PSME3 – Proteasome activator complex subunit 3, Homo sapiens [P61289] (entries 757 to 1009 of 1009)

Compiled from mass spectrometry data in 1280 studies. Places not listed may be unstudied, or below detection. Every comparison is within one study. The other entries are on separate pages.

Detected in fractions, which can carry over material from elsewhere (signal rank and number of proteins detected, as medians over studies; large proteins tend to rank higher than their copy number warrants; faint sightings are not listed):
• induced pluripotent stem cells, culture medium; rank 290 of 1600 (1 study)
• SU-DHL-5 cells, chromatin; rank 460 of 3400 (1 study)
• brain microvascular endothelial cells, extracellular vesicles; rank 440 of 2900 (1 study)
• K562 cells, NP-40-soluble fraction; rank 600 of 5400 (1 study)
• H1703 cells, culture medium; rank 270 of 1100 (1 study)
• SK-N-AS cells, plasma membrane; rank 540 of 4400 (1 study)
• MIA PaCa-2 cells, soluble fraction; rank 380 of 2000 (1 study)
• HEK293T cells, gel filtration complex fractions; rank 340 of 1500 (1 study)
• naive pluripotent stem cells, chromatin; rank 660 of 5600 (1 study)
• colorectal cancer cell lines, culture medium; rank 570 of 4100 (1 study)
• BEAS-2B cells, nucleus; rank 530 of 3600 (1 study)
• fibroblasts, nucleus; rank 750 of 6600 (1 study)
• lung cancer cell lines, culture medium; rank 610 of 4100 (1 study)
• NGP cells, plasma membrane; rank 700 of 5500 (1 study)
• LS1034 cells, culture medium; rank 720 of 5700 (1 study)
• MDA-MB-231 cells, sheddome supernatant; rank 440 of 2100 (1 study)
• AGS cells, extracellular vesicles; rank 370 of 1400 (1 study)
• HCT116 cells, cytoplasm; rank 540 of 3000 (2 studies, 380 to 690)
• Ewing sarcoma xenograft tumors, plasma membrane (Homo sapiens with Mus musculus); rank 440 of 1800 (1 study)
• MDA-MB-231 cells, cytosol; rank 670 of 4200 (1 study)
• HCT116 cells, nucleus; rank 560 of 2900 (2 studies, 430 to 690)
• MIA PaCa-2 cells, membranes; rank 520 of 2300 (1 study)
• MDA-MB-231 cells, culture medium; rank 470 of 1900 (2 studies, 200 to 740)
• fibroblasts, nucleus (Homo sapiens with Murine respirovirus); rank 890 of 6600 (1 study)
• HEK293 cells, culture medium; rank 550 of 2500 (1 study)
• MIA PaCa-2 cells, culture medium; rank 560 of 2600 (2 studies)
• HEK293T cells, microsomes; rank 890 of 6400 (1 study)
• HEK293T cells, culture medium; rank 440 of 1600 (1 study)
• HT-29 cells, culture medium; rank 530 of 2200 (1 study)
• HCT116 cells, extracellular vesicles; rank 490 of 1800 (1 study)
• Kelly cells, plasma membrane; rank 660 of 3400 (1 study)
• AC16 cells, extracellular vesicles; rank 530 of 2000 (1 study)
• SW480 cells, culture medium; rank 840 of 5100 (1 study)
• cancer-associated fibroblasts, culture medium; rank 760 of 4100 (1 study)
• 16HBE14o- cells, microvesicles; rank 740 of 3800 (1 study)
• umbilical vein endothelial cells, mitochondria; rank 670 of 2900 (1 study)
• MCF7 cells, extracellular vesicles; rank 660 of 2600 (1 study)
• COLO 205 cells, culture medium; rank 620 of 2200 (1 study)
• NCI-H358 cells in decellularized lung scaffold, extracellular matrix extract (Homo sapiens with Rattus norvegicus); rank 720 of 3000 (1 study)
• T128 cells, cell surface; rank 700 of 2800 (1 study)
• iPSC-derived astrocytes, culture medium; rank 780 of 3100 (1 study)
• NBL-S cells, plasma membrane; rank 970 of 4800 (1 study)
• HUVEC, culture medium; rank 780 of 3100 (1 study)
• LNCaP cells, extracellular vesicles; rank 870 of 3800 (1 study)
• MEG-01 cells, secretome; rank 690 of 2300 (1 study)
• foreskin fibroblasts, cytoplasm; rank 1100 of 5900 (1 study)
• rhabdomyosarcoma cells, membranes; rank 1000 of 4500 (1 study)
• PANC-1 cells, culture medium; rank 800 of 2800 (1 study)
• SHEP21N cells, membranes; rank 870 of 3200 (1 study)
• pancreatic ductal adenocarcinoma cells, secretome; rank 860 of 3100 (1 study)
• Expi293F cells, extracellular vesicles; rank 830 of 2900 (1 study)
• SH-SY5Y cells, plasma membrane; rank 1100 of 4600 (1 study)
• fibroblasts, cytosol (Homo sapiens with Murine respirovirus); rank 1200 of 5900 (1 study)
• Huh7 cells, cytoplasm; rank 1200 of 5700 (1 study)
• SK-N-BE(2)-C cells, plasma membrane; rank 1100 of 4900 (1 study)
• 16HBE14o- cells, microvesicles (Homo sapiens with Mycobacteroides abscessus); rank 1100 of 4500 (1 study)
• HEK293 cells, chromatin; rank 1100 of 4500 (1 study)
• colorectal cancer organoids, culture medium; rank 1000 of 3700 (1 study)
• fibroblasts, cytosol; rank 1300 of 6100 (1 study)
• IMR-5 cells, plasma membrane; rank 1200 of 4500 (1 study)
• HEK293 cells, nucleoplasm; rank 1100 of 3700 (2 studies, 1000 to 1200)
• NB-EBC1 cells, plasma membrane; rank 1300 of 5000 (1 study)
• neuroblastoma xenograft, plasma membrane; rank 1200 of 4300 (1 study)
• HBEC34-KT cells, culture medium; rank 1300 of 5000 (1 study)
• engineered vascular tissue, soluble extract; rank 1900 of 8100 (1 study)
• angular gyrus, sarkosyl-insoluble fraction; rank 2200 of 7500 (1 study)

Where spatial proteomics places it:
• proteasome; U2OS cells, HEK293 cells
• nucleus; NCI-H1568 cells, NCI-H1975 cells, NCI-H2009 cells, NCI-H727 cells, SGBS preadipocytes
• cytosol; U2OS cells, HaCaT cells, A549 cells
• nucleosol; HCC827 cells, MCF7 cells, NCI-H322 cells

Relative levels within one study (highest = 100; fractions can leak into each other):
• biliary tract cancer cell lines 100, autonomic ganglia cancer cell lines 85, skin cancer cell lines 77, pleura cancer cell lines 73, down to bone cancer cell lines 44
• HCC1599 cells 100, HCC1937 cells 82, MDA-MB-231 cells 70, BT-549 cells 62, down to MDA-MB-453 cells 42
• induced pluripotent stem cells 100, neural progenitor cells 60, cortical neurons 15
• liver sinusoidal endothelial cells 100, hepatic stellate cells 66, Kupffer cells 53, hepatocytes 12
• induced pluripotent stem cells 100, embryoid bodies 96, foreskin fibroblasts 55
• SKM-1 cells 100, SD-1 cells 94, SIG-M5 cells 79, PLB-985 cells 76, down to ML-2 cells 38
• KYSE-270 cells 100, SU.86.86 cells 85, TT cells 24, COR-L24 cells 23
• 2102Ep cells 100, embryonic stem cells 34, foreskin fibroblasts 16
• fractions of trophectoderm stem cells: whole 100
• HuH-6 cells 100, HuH-1 cells 92, HLF cells 78, HLE cells 77, down to SNU-387 cells 45
• A431 cells 100, SK-MEL-2 cells 85, SK-MEL-147 cells 73, BLM cells 66, down to MCF7 cells 47
• Panc 10.05 cells 100, HPAC cells 88, AsPC-1 cells 65, MIA PaCa-2 cells 31, down to SW1990 cells 19
• Huh-6 cells 100, HuH-1 cells 92, PH5CH-LTm cells 91, PH5CM-LTb1 cells 90, down to SNU-387 cells 45
• PANC-1 cells 100, PANC-1 and stellate cell co-culture 71, pancreatic stellate cells 37
• JHOC-5 cells 100, ES-2 cells 42, SK-OV-3 cells 37, A2780 cells 32, down to KURAMOCHI cells 17
• gastric tumor tissue 100, gastric tumor tissue immune cells 32, gastric tumor stroma 27
• fractions of neural stem cells: cytosol 100, whole 89, nucleus 24
• K562 cells 100, MOLM-16 cells 50, NOMO-1 cells 49
• fractions of MDA-MB-231 cells: large extracellular vesicles 100, small extracellular vesicles 81, blebbisomes 35, motile vesicles 21

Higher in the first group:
• interferon alpha (500 U/mL, 16 h) vs untreated, in eGFP-expressing cells [human A549 cells with doxycycline-induced expression of a V5-tagged protein]: 2.3x (n=3)
• adrenocortical tumour vs normal adrenal tissue [adrenal gland tissue from children]: 1.6x (n=32)
• EBV infection (2 days) vs uninfected [primary B cells isolated from human peripheral blood and cultured]: 2.9x (n=3)
• EBV infection (4 days) vs uninfected [primary B cells isolated from human peripheral blood and cultured]: 3.2x (n=3)
• EBV infection (7 days) vs uninfected [primary B cells isolated from human peripheral blood and cultured]: 2.7x (n=3)
• EBV infection (14 days) vs uninfected [primary B cells isolated from human peripheral blood and cultured]: 2.4x (n=3)
• EBV infection (28 days) vs uninfected [primary B cells isolated from human peripheral blood and cultured]: 2.3x (n=3)
• triple-negative breast tumor vs matched adjacent non-tumor tissue [surgically resected breast tissue from patients with triple-negative breast cancer]: 2.4x (n=9)
• TNFa-mix vs untreated [human Caco-2 cells]: 2.1x (n=6)
• 48 h after BCR stimulation vs before stimulation [primary chronic lymphocytic leukemia B cells from peripheral blood of patients, cultured ex vivo]: 1.8x (n=6)
• 96 h after BCR stimulation vs before stimulation [primary chronic lymphocytic leukemia B cells from peripheral blood of patients, cultured ex vivo]: 2.1x (n=6)
• primary colorectal cancer tumour vs normal colon tissue [formalin-fixed paraffin-embedded tissue from colorectal cancer patients]: 1.7x (n=16)
• colorectal cancer tumor vs adjacent normal tissue [colon tissue from colorectal cancer patients]: 1.7x (n=45)
• Q-VD-OPh vs DMSO vehicle [normal human epidermal keratinocytes cultured from neonatal foreskin]: 2.9x (n=3)
• DRESS vs healthy skin [pan-cytokeratin-positive keratinocytes laser-microdissected from FFPE skin biopsies of people]: 1.5x (n=5)
• toxic epidermal necrolysis vs healthy skin [pan-cytokeratin-positive keratinocytes laser-microdissected from FFPE skin biopsies of people]: 1.9x (n=5)
• heat shock vs control [crude chromatin fraction of human HEK293 cells]: 1.6x (n=3)
• heat shock followed by recovery vs control [crude chromatin fraction of human HEK293 cells]: 1.5x (n=3)
• iPSC 201B7 vs parental dermal fibroblasts [human induced pluripotent stem cells 201B7 vs human dermal fibroblasts HDF1388 in culture]: 3.3x (n=3)
• lesional vs non-lesional skin of psoriasis patients [laser-microdissected inner epidermis (excluding stratum corneum) of human skin biopsies]: 1.9x (n=8)
• lesional psoriasis skin vs healthy control skin [laser-microdissected inner epidermis (excluding stratum corneum) of human skin biopsies]: 2.4x (n=8)
• JC polyomavirus infection (day 14) vs mock infection [small extracellular vesicles from the supernatant of human iPSC-derived astrocytes]: 4.5x (n=4)
• JC polyomavirus infection (day 21) vs mock infection [small extracellular vesicles from the supernatant of human iPSC-derived astrocytes]: 3.5x (n=4)
• chronic BRAF-inhibitor resistant vs parental, both DMSO-treated [human K029A melanoma cells]: 1.6x (n=3)
• hepatocellular carcinoma tumor vs adjacent non-tumor tissue [liver tissue from patients with hepatocellular carcinoma]: 3.5x (n=124)
• hepatocellular carcinoma tumor vs matched adjacent non-tumor tissue [liver tissue of hepatocellular carcinoma patients]: 2.6x (n=8)
• lymphocyte-rich hepatocellular carcinoma vs adjacent normal tissue [formalin-fixed paraffin-embedded liver tissue from patients with hepatocellular carcinoma]: 2.2x (n=13)
• lung tumor vs normal tumor-adjacent tissue [lung tissue of non-small cell lung cancer patients]: 1.7x (n=25)
• large cell neuroendocrine carcinoma vs adenocarcinoma [early-stage non-small cell lung cancer tumours]: 1.3x (n=10)
• 100 nM crenolanib vs DMSO control [extracellular vesicles secreted by human MOLM-14 acute myeloid leukemia cells]: 1.7x (n=3)
• 10 nM crenolanib plus 50 nM HPI-1 vs DMSO control [extracellular vesicles secreted by human MOLM-14 acute myeloid leukemia cells]: 1.5x (n=3)
• neutrophils from G-CSF-treated donors vs healthy donors [cytosol of neutrophils from human blood]: 3.7x (n=3)
• acinar cell carcinoma vs normal [formalin-fixed paraffin-embedded pancreas tissue from people]: 1.6x (n=9)
• pancreatoblastoma vs normal [formalin-fixed paraffin-embedded pancreas tissue from people]: 1.6x (n=9)
• 5 uM brequinar (7 days) vs DMSO [human PaTu-8902 pancreatic cancer cells]: 1.3x (n=3)
• 12 h after enzymatic dissociation vs undissociated monolayer [human induced pluripotent stem cell-derived retinal pigment epithelium monolayers]: 1.7x (n=3)
• 48 h after enzymatic dissociation vs undissociated monolayer [human induced pluripotent stem cell-derived retinal pigment epithelium monolayers]: 2x (n=3)
• 6 h recovery vs no recovery after 1.75 mM formaldehyde, CSB knockout [DNA-cross-linked proteins purified (PxP) from human RPE1 cells]: 3.1x (n=3)
• 7 days after wounding vs 1 day after wounding [full-thickness skin biopsies from leg wounds of healthy older adults]: 1.5x (n=14)
• H2O2 (60 min) vs untreated [chromatin fraction of human U2OS cells]: 4.6x (n=4)

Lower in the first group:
• 6 Gy irradiation (48 h) vs untreated, in PBRM1 knockout cells [human 1BR3-hTERT immortalized fibroblasts]: 1.5x (n=2)
• TGS1 knockdown vs control shRNA [human acute myeloid leukaemia cells]: 1.5x (n=3)
• 3D culture vs 2D culture [human C3A hepatocellular carcinoma cells]: 1.5x (n=3)
• tazemetostat vs DMSO, wild-type HIV-1 infection [human CD4+ T cells infected in vitro with wild-type HIV-1]: 1.5x (n=6)
• TWS119 (7 µmol/L) vs DMSO [chronically stimulated human primary CD8+ T cells expanded in culture]: 1.5x (n=3)
• day 70 vs day 0 of differentiation [human cerebral organoids derived from stem cells]: 1.6x (n=4)
• day 120 vs day 0 of differentiation [human cerebral organoids derived from stem cells]: 1.7x (n=4)
• differentiated cells vs stem cells [differentiated epithelial cells of human colon organoids grown in vitro vs stem cells of human colon organoids grown in vitro]: 1.6x (n=3)
• neurons vs neural progenitor cells [cortical neurons differentiated from human induced pluripotent stem cells vs neural progenitor cells differentiated from human induced pluripotent stem cells]: 4.1x (n=6)
• cortical organoids (IDMA medium) vs undifferentiated iPSCs [10-week cortical organoids differentiated from human induced pluripotent stem cells vs human induced pluripotent stem cells (UCLiOO017-A-1 line)]: 4.2x (n=3)
• cortical organoids (BrainPhys medium) vs undifferentiated iPSCs [10-week cortical organoids differentiated from human induced pluripotent stem cells vs human induced pluripotent stem cells (UCLiOO017-A-1 line)]: 5.7x (n=3)
• STM METTL3 inhibitor vs DMSO [cultured human cells]: 1.4x (n=4)
• 14 days of differentiation (PBS) vs undifferentiated [human neural stem cells differentiated in culture for 14 days vs human neural stem cells in culture]: 2.1x (n=3)
• 90 days of differentiation vs undifferentiated stem cells [human neocortex-derived neuroepithelial stem cell cultures]: 2.1x (n=3)
• 120 days of differentiation vs undifferentiated stem cells [human neocortex-derived neuroepithelial stem cell cultures]: 1.7x (n=2)
• embryoid body differentiation vs undifferentiated stem cells [embryoid bodies differentiated from human H9 embryonic stem cells vs human H9 embryonic stem cells]: 1.6x (n=3)
• polychromatophilic stage vs late basophilic stage [FACS-sorted erythroid cells from in vitro differentiation of human CD34+ hematopoietic stem and progenitor cells]: 1.5x (n=4)
• orthochromatic stage vs polychromatophilic stage [FACS-sorted erythroid cells from in vitro differentiation of human CD34+ hematopoietic stem and progenitor cells]: 1.9x (n=4)
• STIL vs FOXJ1-negative epithelium [laser-microdissected epithelial cells from human fallopian tube lesions and high-grade serous carcinoma]: 1.5x (n=8)
• gefitinib-resistant HCC827/GR vs parental HCC827 [human HCC827 lung adenocarcinoma cells]: 1.5x (n=3)
• TGFB1 (10 ng/mL, 48 h) vs untreated [human HCCLM3 hepatocellular carcinoma cells]: 1.6x (n=3)
• MRPS27 knockout vs wild type [human HEK293 cells]: 2.1x (n=4)
• MRPS31 knockout vs wild type [human HEK293 cells]: 2.3x (n=4)
• ATPAF1, ATPAF2 and FMC1 triple knockout vs wild type [mitoplasts from human HEK293 cells]: 1.9x (n=2)
• day 11 vs day 7 of culture [human hematopoietic stem cells cultured ex vivo]: 1.8x (n=4)
• day 12 of hepatogenic differentiation vs day 0 undifferentiated [human induced pluripotent stem cells undergoing hepatogenic differentiation]: 4.5x (n=4)
• day 12 of HC3X differentiation vs day 0 undifferentiated [human induced pluripotent stem cells undergoing hepatogenic differentiation]: 8.2x (n=4)
• day 20 of HC3X differentiation vs day 0 undifferentiated [human induced pluripotent stem cells undergoing hepatogenic differentiation]: 7.7x (n=4)
• ATRA (10 µM, 72 h) vs no ATRA, wild type [human HL-60 cells]: 1.9x (n=2)
• narciclasine (24 h) vs DMSO [human HMC3 microglial cells]: 1.7x (n=3)
• Torin2 (24 h) vs DMSO [human HMC3 microglial cells]: 2.1x (n=3)
• PHD2 and GSTP1 double knockout vs control [human HT29 colorectal cancer cells]: 1.6x (n=3)
• 50 µM mitragynine (24 h) vs DMSO vehicle [human HT-29 colorectal adenocarcinoma cells]: 2.1x (n=5)
• day 7 vs day 0 of differentiation [human imBMEP-A immortalized bone marrow erythroid progenitor cells]: 2.9x (n=8)
• induced hepatocytes vs iPSCs, both control [induced hepatocytes differentiated from human iPSCs in culture vs human induced pluripotent stem cells]: 2.7x (n=5)
• Ngn2-induced neurons (18 days) vs hiPSCs [human hiPSC-derived Ngn2-induced neurons vs human hiPSCs]: 10x (n=2)
• differentiation time point 10 vs time point 1 [human iPSC-derived NGN2-induced glutamatergic neurons]: 2.2x (n=2)
• day 1 vs day 0 of neuronal differentiation [H9 human embryonic stem cells differentiating into induced neurons by NGN2 induction]: 1.3x (n=2)
• day 2 vs day 0 of neuronal differentiation [H9 human embryonic stem cells differentiating into induced neurons by NGN2 induction]: 1.6x (n=2)
• day 4 vs day 0 of neuronal differentiation [H9 human embryonic stem cells differentiating into induced neurons by NGN2 induction]: 1.8x (n=2)
• day 6 vs day 0 of neuronal differentiation [H9 human embryonic stem cells differentiating into induced neurons by NGN2 induction]: 2x (n=2); this study has 3 more such comparisons
• 9 days of differentiation vs undifferentiated iPSCs [human iPSC-derived NGN2-induced glial-free excitatory neurons (igNeurons) differentiated from iPSCs]: 2.8x (n=3)
• day 40 neurons vs undifferentiated iPSCs [human iPSC-derived NGN2-induced glial-free excitatory neurons (igNeurons) differentiated from iPSCs]: 3.7x (n=3)
• day 7 of neuronal induction vs undifferentiated iPSCs [human iPSC-derived cells carrying doxycycline-inducible NGN2, cultured feeder-free]: 3.3x (n=3)
• day 14 of neuronal induction vs undifferentiated iPSCs [human iPSC-derived cells carrying doxycycline-inducible NGN2, cultured feeder-free]: 4.3x (n=3)
• day 60 vs day 5 of maturation, wild type [human iPSC-derived cardiomyocytes]: 6.8x (n=3)
• day 60 vs day 5 of maturation, cTnC D65A mutant [human iPSC-derived cardiomyocytes]: 3.1x (n=3)
• day 17 of differentiation vs day 0 [human induced pluripotent stem cells differentiated into keratinocytes in culture]: 2.4x (n=5)
• day 3 of neuronal differentiation vs undifferentiated iPSCs [human KOLF2.1J iPSCs differentiated into neurons in culture]: 1.5x (n=5)
• day 7 of neuronal differentiation vs undifferentiated iPSCs [human KOLF2.1J iPSCs differentiated into neurons in culture]: 2.7x (n=5)
• day 10 of neuronal differentiation vs undifferentiated iPSCs [human KOLF2.1J iPSCs differentiated into neurons in culture]: 2.3x (n=5)
• day 14 of neuronal differentiation vs undifferentiated iPSCs [human KOLF2.1J iPSCs differentiated into neurons in culture]: 2.1x (n=5)
• day 28 of neuronal differentiation vs undifferentiated iPSCs [human KOLF2.1J iPSCs differentiated into neurons in culture]: 1.7x (n=5)
• day 3 vs day 0 of doxycycline-induced NGN3 differentiation [human NGN3-inducible iPSC-derived neurons (NGN3m line) differentiated in culture]: 1.5x (n=3)
• day 5 vs day 0 of doxycycline-induced NGN3 differentiation [human NGN3-inducible iPSC-derived neurons (NGN3m line) differentiated in culture]: 2.5x (n=3)
• day 5 vs day 3 of doxycycline-induced NGN3 differentiation [human NGN3-inducible iPSC-derived neurons (NGN3m line) differentiated in culture]: 1.5x (n=3)
• day 4 of differentiation vs day 0 iPSCs [human Ff-I01 iPSCs differentiated into hepatocyte-like cells in 2D culture]: 1.4x (n=2)
• day 7 of differentiation vs day 0 iPSCs [human Ff-I01 iPSCs differentiated into hepatocyte-like cells in 2D culture]: 1.9x (n=3)
• day 9 of differentiation vs day 0 iPSCs [human Ff-I01 iPSCs differentiated into hepatocyte-like cells in 2D culture]: 2x (n=3)
• day 11 of differentiation vs day 0 iPSCs [human Ff-I01 iPSCs differentiated into hepatocyte-like cells in 2D culture]: 2.6x (n=3); this study has 3 more such comparisons
• apical-out suspension culture vs Matrigel culture, both in differentiation medium for 6 days [human jejunal enteroids derived from adult stem cells]: 2.9x (n=4)
• PMA vs untreated, in SNORD98-inactivated cells [human K562 cells with SNORD98 gene inactivated]: 1.9x (n=4)
• PMA vs untreated, in SNORD91A-inactivated cells [human K562 cells with SNORD91A gene inactivated]: 2.1x (n=4)
• ATP6V1E1 knockdown vs non-targeting control [lysosomes isolated by Lyso-IP from human K562 CRISPRi cells (total lysosomal extract)]: 2.3x (n=3)
• differentiation day 2 (48 h) vs proliferating myoblasts (day -1) [immortalized human KM155C25 skeletal muscle satellite cells]: 1.3x (n=3)
• differentiation day 3 (72 h) vs proliferating myoblasts (day -1) [immortalized human KM155C25 skeletal muscle satellite cells]: 1.5x (n=3)
• differentiation day 4 (96 h) vs proliferating myoblasts (day -1) [immortalized human KM155C25 skeletal muscle satellite cells]: 1.6x (n=3)
• day 15 of differentiation vs day 0, wild type [human LUHMES cells differentiated towards neurons in culture]: 3x (n=3)
• palbociclib (7 days) vs DMSO, in serum-containing medium [human MDA-MB-231 breast cancer cells]: 2.3x (n=2)
• palbociclib (7 days) vs DMSO, serum-free medium for the last 24 h [human MDA-MB-231 breast cancer cells]: 1.9x (n=3)
• radioresistant vs parental (radiosensitive) [human MDA-MB-231 triple-negative breast cancer cells]: 1.6x (n=3)
• CPYPP (10 µM, 24 h) vs untreated [human MDA-MB-435 cells]: 1.8x (n=2)
• differentiation time point 10 vs time point 1 [human iPSC-derived patterned motor neurons]: 2.9x (n=2)
• neural progenitor cells vs pluripotent stem cells [neural progenitor cells differentiated from human induced pluripotent stem cells vs human induced pluripotent stem cells]: 1.6x (n=6)
• day 21 neural stem cells vs day 0 iPSCs [3D neural stem cell spheroids derived from human SBAD2 iPSCs by neural induction vs human SBAD2 induced pluripotent stem cells]: 1.9x (n=5)
• CREB knockdown vs control [human neuroblastoma cells]: 2.1x (n=3)
• day 59 duct-like organoids vs day 13 pancreatic progenitors [pancreatic cells differentiated in vitro from human embryonic stem cell line HUES8]: 1.5x (n=3)
• PC3 prostate cancer cells vs benign RWPE-1 cells, both in MEM [human PC3 prostate cancer cells vs human RWPE-1 benign prostate epithelial cells]: 2x (n=3)
• doxycycline-induced EWSR1-FLI1 knockdown vs untreated [human RD-ES Ewing sarcoma cells with doxycycline-inducible EWSR1-FLI1 shRNA]: 1.6x (n=3)
• day 3 vs day 0 of neuronal induction, 2D culture [human ReNcell neural stem cells differentiated into neurons]: 1.7x (n=2)
• day 8 vs day 0 of neuronal induction, 2D culture [human ReNcell neural stem cells differentiated into neurons]: 2.4x (n=2)
• day 18 vs day 0 of neuronal induction, 2D culture [human ReNcell neural stem cells differentiated into neurons]: 2.1x (n=2)
• retinoic acid (7 days) vs vehicle [human SH-SY5Y neuroblastoma cells]: 2.5x (n=3)
• differentiated vs undifferentiated, wild type [human SH-SY5Y neuroblastoma cells]: 1.5x (n=3)
• retinoic acid in 10% FBS for 6 days vs undifferentiated [human SH-SY5Y neuroblastoma cells]: 2.6x (n=3)
• retinoic acid then retinoic acid plus TPA in 10% FBS for 6 days vs undifferentiated [human SH-SY5Y neuroblastoma cells]: 2.2x (n=3)
• retinoic acid in 3% FBS for 6 days vs undifferentiated [human SH-SY5Y neuroblastoma cells]: 2.2x (n=3)
• retinoic acid then retinoic acid plus TPA in 3% FBS for 6 days vs undifferentiated [human SH-SY5Y neuroblastoma cells]: 1.8x (n=3)
• hypoxia vs normoxia, both at pH 7.4 [human SW1222 colorectal cancer cells]: 1.6x (n=3)
• oxaliplatin vs untreated, both with scramble siRNA [human SW620 colorectal cancer cells]: 4.2x (n=3)
• oxaliplatin vs untreated, both with OGT knockdown [human SW620 colorectal cancer cells]: 3.3x (n=3)
• DON plus prostratin vs untreated [human U937 promonocytic cells]: 1.4x (n=3)

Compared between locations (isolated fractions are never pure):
• embryonal carcinoma cells vs foreskin fibroblasts [Homo sapiens]: 6.6x higher (n=3)
• cancer-associated fibroblasts vs cancer cell lines [Homo sapiens]: 1.7x lower (n=3)
• nucleus vs cytoplasm in mock-infected cells [Homo sapiens cultured cells]: 4x lower (n=4)
• exomeres vs extracellular vesicle pellet, 3D culture [conditioned medium of human DiFi colorectal cancer cells]: 2.9x higher (n=3)
• embryonic stem cells vs foreskin fibroblasts [Homo sapiens]: 2.1x higher (n=3)
• fibroblasts vs iPSCs [Homo sapiens]: 1.8x lower (n=3)
• foreskin fibroblasts vs H9 embryonic stem cells [Homo sapiens]: 1.6x lower (n=3)
• tumor cell regions vs cancer-associated fibroblast regions [Homo sapiens]: 3.8x higher (n=3)
• microsomes vs cell lysate [human HEK293T cells expressing cleavable epitope-tagged REEP5]: 1.5x lower (n=3)
• microsomes vs cell lysate [human HEK293T cells expressing cleavable epitope-tagged SEC61b]: 1.4x lower (n=3)
• hepatic stellate cells vs hepatocytes [Homo sapiens]: 5.6x higher (n=3)
• Huh-7 Lunet hepatoma cells vs HEK293 cells [Homo sapiens]: 1.5x lower (n=4)
• liver sinusoidal endothelial cells vs hepatocytes [Homo sapiens]: 7.2x higher (n=3)
• low-density vs normal-density neutrophils, both from G-CSF-treated donors [Homo sapiens]: 2.3x higher (n=6)
• MCF-7 vs HEK293 cells [Homo sapiens]: 2.1x lower (n=3)
• MoVes vs small EVs [extracellular vesicles from human MDA-MB-231 breast cancer cells]: 3.7x lower (n=3)
• nucleus vs whole cell input [human neural stem cells]: 3.2x lower (n=4)
• nucleus vs cytosol [human neural stem cells]: 3.9x lower (n=4)
• stroma vs tumor epithelium [Homo sapiens]: 2.3x lower (n=15)
• PC3 vs 22RV1 cells, both vehicle controls in full medium [Homo sapiens]: 2x lower (n=2)
• small membrane-bound remnants vs cell lysate [human SW480 colorectal cancer cells]: 2.2x lower (n=3)
• small membrane-bound remnants vs cell lysate [human SW620 colorectal cancer cells]: 3.5x lower (n=3)
• whole adipose tissue vs stromal vascular fraction [Homo sapiens]: 1.5x lower (n=7)

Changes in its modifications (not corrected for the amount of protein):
• K192 acetylation (P61289): KANSL2 knockout vs wild type [human JJN3 multiple myeloma cells]: 1.3x higher (n=4)
• S24 phosphorylation (P61289): cisplatin for 24 h vs untreated, V5 control cells [human OVCAR5 ovarian cancer cells]: 2.9x lower (n=4)
• S24 phosphorylation (P61289): cisplatin for 24 h vs untreated, V5-CT45 cells [human OVCAR5 ovarian cancer cells]: 3.1x lower (n=4)
• S24 phosphorylation (P61289): brigatinib (2.5 µM, 24 h) vs untreated [human OVCAR-8 ovarian cancer cells]: 1.8x lower (n=3)
• S24 phosphorylation (P61289): SCF (8 min) vs untreated [human skin-derived mast cells cultured from skin]: 14x higher (n=3)
• S24 phosphorylation (P61289): SCF (30 min) vs untreated [human skin-derived mast cells cultured from skin]: 15x higher (n=3)
• S24 phosphorylation (P61289): SCF (8 min) vs untreated [human skin-derived mast cells cultured from foreskin tissue]: 14x higher (n=3)
• S24 phosphorylation (P61289): SCF (30 min) vs untreated [human skin-derived mast cells cultured from foreskin tissue]: 15x higher (n=3)
• S24 phosphorylation (P61289): 10 µM ALGERNON (72 h) vs untreated [human U251 glioblastoma cells]: 3.4x higher (n=4)